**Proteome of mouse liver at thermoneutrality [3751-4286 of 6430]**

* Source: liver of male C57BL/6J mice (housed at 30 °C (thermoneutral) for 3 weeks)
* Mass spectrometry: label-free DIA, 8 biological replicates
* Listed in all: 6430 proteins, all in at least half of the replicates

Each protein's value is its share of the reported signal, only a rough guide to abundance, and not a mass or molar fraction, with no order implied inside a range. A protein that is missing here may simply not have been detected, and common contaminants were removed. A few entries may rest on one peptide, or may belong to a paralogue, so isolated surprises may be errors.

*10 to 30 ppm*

* Abhd12
* Abhd5
* Acyp2
* Ankrd28
* C1rl/C1ra
* Commd9
* Cygb
* Derpc
* Elf1
* Elp1
* Fbxo7
* Grwd1
* Kcnrg
* Map2k4
* Mrpl33
* Nid1
* Nt5e
* Nup133
* Optn
* Ppp2r2d
* Ppwd1
* Rap1gds1
* Rbms1
* Sort1
* Srp19
* Strn
* Tap1
* Trappc1

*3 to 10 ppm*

* Aak1
* Aamdc
* Aars2
* Abcd1
* Abcg5
* Ablim1
* Ablim3
* Acot11
* Adpgk
* Ago2
* Ahctf1
* Aif1
* Aifm2
* Akt2
* Alg9
* Ankrd17
* Arhgap17
* Arhgap35
* Arhgap42
* Arhgap45
* Arhgap5
* Arl15
* Arvcf
* Ascc3
* Atg16l1
* Atg2a
* Atg4b
* Atg5
* Atp7b
* Atpaf1
* B4galnt1
* B4gat1
* Bak1
* Baz1b
* Bcar1
* Bckdk
* Bco2
* Bet1l
* Bloc1s1
* Bloc1s2
* Bop1
* Brd4
* Brix1
* C1s1
* Camsap2
* Capg
* Cars2
* Casp9
* Cbr3
* Ccdc134
* Ccnk
* Ccnt1
* Ccny
* Cd300lg
* Cd99l2
* Cdh5
* Cdk6
* Cdk9
* Cdkn1b
* Cebpb
* Chchd7
* Chka
* Chmp2b
* Chmp7
* Ckap4
* Ckap5
* Cldn1
* Cldnd1
* Clec2d
* Clk3
* Clptm1l
* Cnot11
* Cnot3
* Cnp
* Cnpy4
* Cobl
* Cog1
* Cog2
* Cog3
* Cog7
* Commd5
* Commd6
* Copz2
* Coq8b
* Cox19
* Cox7a2l
* Cpb2
* Cpeb2
* Crbn
* Crlf3
* Crp
* Csnk1g3
* Csnk2a2
* Csrp2
* Cst3
* Cstf1
* Cstf2t
* Ctbs
* Ctdsp1
* Ctdspl/Ctdsp1
* Ctps2
* Ctr9
* Ctu2
* Cwc22
* Cyth3/Cyth1
* Dars2
* Dctn4
* Dcun1d1
* Ddhd2
* Degs1
* Dennd10
* Dennd4c
* Dis3
* Dnajc21
* Dnajc22
* Dock1
* Dpysl3
* Dtd1
* Dus3l
* Dusp28
* Dut
* Ebpl
* Eif2s3y
* Eif4g3
* Elp2
* Elp4
* Engase
* Entpd1
* Entpd8
* Erbin
* Esam
* Etnk1
* Exoc1
* Exoc2
* Exoc5
* Exoc8
* Exosc5
* Exosc8
* Exosc9
* F13b
* Fam83h
* Fbxo10
* Fbxo4
* Fcsk
* Fez2
* Fhod1
* Fnta
* Frmd4b
* Fscn1
* Fto
* Gatad2b
* Gatc
* Gbp6
* Gcc1
* Get4
* Ggct
* Git2
* Glyr1
* Gmds
* Golga3
* Gopc
* Gpc4
* Gpihbp1
* Gsta1/Gsta4/Gsta3
* Gtf2e1
* Gtpbp8
* Gucy1b1
* H3c1/H3c2
* Hccs
* Hdgfl3
* Hgh1
* Hikeshi
* Hnf1a
* Hook1
* Hspbp1
* Htatsf1
* Htt
* Idua
* Ifi204
* Ifi211/Ifi204
* Ifrd2
* Igfals
* Igfbp2
* Igkv6-17
* Il6st
* Immp1l
* Imp3
* Inf2
* Ints1
* Itch
* Itfg1
* Itga8
* Itga9
* Itgav
* Itgb3
* Itprid2
* Jpt1
* Kat8
* Kcmf1
* Khdrbs3
* Kiaa1671
* Krt7
* Kti12
* Lancl2
* Lars2
* Ldlrap1
* Letmd1
* Lifr
* Limd1
* Limd2/Lima1
* Lipt1
* Llgl2
* Lnpep
* Lpin2
* Lsm1
* Lsm14b
* Ltn1
* Luc7l
* Lyrm7
* Lyve1
* Magi1
* Map1s
* Map4k5
* Mapkapk2
* Mapre2
* Mboat7
* Mcam
* Mcrip1
* Med8
* Metap1d
* Mib1
* Mical3
* Mif4gd
* Mpdz
* Mprip
* Mrpl52
* Mrpl54
* Mrps12
* Mrps18c
* Mrps2
* Msh6
* Msr1
* Mtmr10
* Myd88
* Naa10
* Naa25
* Naa35
* Nars2
* Ncoa5
* Ndc1
* Ndst1
* Ndufaf6
* Nfkb1
* Ngef
* Niban2
* Nmd3
* Nmnat1
* Nmnat3
* Nmt2
* Nos1
* Nr3c1
* Nrbf2
* Nt5dc1
* Nucb2
* Nudt1
* Nup43
* Nup88
* Nxf1
* Oard1
* Oasl1
* Ocln
* Oga
* Ogfod3
* Ogn
* Oma1
* Osbpl2/Osbpl1a
* Otud6b
* P01644 Ig kappa chain V-V region HP R16.7
* Pank2/Pank1
* Papss1
* Parn
* Parp12
* Parp4
* Pawr
* Pdrg1
* Pelo
* Pet117
* Pgam5
* Pi4k2a
* Pip4k2a/Pip4k2b
* Pip4p1
* Pip4p2
* Pithd1
* Plcg1
* Pld4
* Plekha7
* Plin5
* Plpp1
* Plrg1
* Poglut1
* Polr2a
* Polr2d
* Pomp
* Ppie
* Ppig
* Ppil1
* Ppil3
* Ppm1k
* Ppp1r10
* Ppp1r12c
* Ppp1r3b
* Ppp4r2
* Ppp6c
* Prkacb
* Prkd3
* Prpf3
* Prpf31
* Psmb9
* Ptcd2
* Ptgr1
* Ptk2
* Ptp4a2/Ptp4a1
* Ptpn1
* Ptpra
* Ptrhd1
* Pum1
* Q80WR5 UPF0688 protein C1orf174 homolog
* Qrsl1
* Rab17
* Rab22a
* Rab3gap1
* Rab3gap2
* Rab3ip
* Rab5if
* Rabac1
* Rabep1
* Rabl3
* Rabl6
* Ralbp1
* Rarres2
* Rbbp6
* Rbm12
* Rbm17
* Rbm22
* Relch
* Renbp
* Reps2
* Rft1
* Rimoc1
* Ripk1
* Rmnd1
* Rnf14
* Rnf25
* Rnf40
* Rpa1
* Rpa3
* Rpp30
* Rragd/Rragc
* Rrp1
* Rskr
* Rtf1
* S100a16
* Saa4
* Scyl1
* Scyl3
* Selenot
* Septin10
* Septin8
* Serf2
* Serhl
* Serinc1
* Serinc3
* Sf3a2
* Sf3b5
* Sfswap
* Sfxn3
* Shc1
* Shroom2
* Sipa1
* Slc16a2
* Slc20a2
* Slc30a10
* Slc35b1
* Slc39a4
* Slc44a1
* Slc7a6os
* Slc9a6
* Smarcc1/Smarcc2
* Smarcc2
* Smarcd2
* Smarce1
* Smpdl3a
* Smyd5
* Sntb2
* Snx15
* Snx17
* Snx18
* Snx4
* Snx7
* Sod3
* Sp100
* Spns1
* Srgap2
* Ssu72
* St3gal1
* St6gal1
* Stambp
* Stard13
* Stk16
* Stra6l
* Strn4
* Stx16
* Stx6
* Supt4h1a/Supt4h1b
* Supt5h
* Supt6h
* Swi5
* Sympk
* Tacc1
* Taok1/Taok3
* Tbc1d24
* Tbce
* Tbl1xr1/Tbl1x
* Tbx20
* Tdrd7
* Tefm
* Tex2
* Tex264
* Tfb1m
* Tfrc
* Tgfbi
* Tgoln1
* Thoc3
* Tlcd1
* Tm9sf1
* Tmcc1
* Tmed1
* Tmem186
* Tmem238
* Tmem41b
* Tmem53
* Tnpo2
* Tns3
* Tom1l2
* Tor2a
* Trappc11
* Trappc12
* Trim56
* Triobp
* Trip10
* Trip12
* Trmu
* Tsc22d1
* Tspan4
* Tsr1
* Tubal3
* Txlng
* Txndc9
* Txnrd3
* Ubap1
* Ubap2
* Ube3c
* Ubp1
* Uqcc2
* Uqcc3
* Uqcc6
* Urm1
* Use1
* Usp16
* Usp33
* Uvrag
* Vamp5
* Vasp
* Vnn3
* Vps13a
* Vps16
* Vps28
* Vps37a
* Vps53
* Vti1a
* Washc3
* Washc4
* Wdr11
* Wdr26
* Wdr44
* Wdr45
* Wdr73
* Wdr77
* Wfdc21
* Wipi2
* Wnk1
* Yap1
* Yes1
* Yipf3
* Ylpm1
* Yrdc
* Zdhhc5
* Zfand2b
* Zfp36l1
* Zfpl1
* Zhx2
* Zhx3
* Zmat2
* Znf638
* Znfx1
* Zng1
* Znrf2
* Zw10